**Mycolicibacterium smegmatis MSMEG_6802 (ABC transporter ATP-binding protein)**

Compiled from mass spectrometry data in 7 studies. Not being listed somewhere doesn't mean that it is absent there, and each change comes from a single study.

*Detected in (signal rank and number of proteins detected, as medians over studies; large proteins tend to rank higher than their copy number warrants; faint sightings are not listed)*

- cultured cells [rank 1400 of 2700 (6 studies, 630 to 2300)]

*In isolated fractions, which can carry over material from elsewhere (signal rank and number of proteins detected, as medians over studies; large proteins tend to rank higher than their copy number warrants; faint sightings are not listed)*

- cultured cells, ribosomes [rank 630 of 3100 (1 study)]

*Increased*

- Mycolicibacterium smegmatis MC2 155 cultures grown in 7H9 medium; heat shock 45 °C for 3 h vs 37 °C, wild type: 1.8-fold (n=3)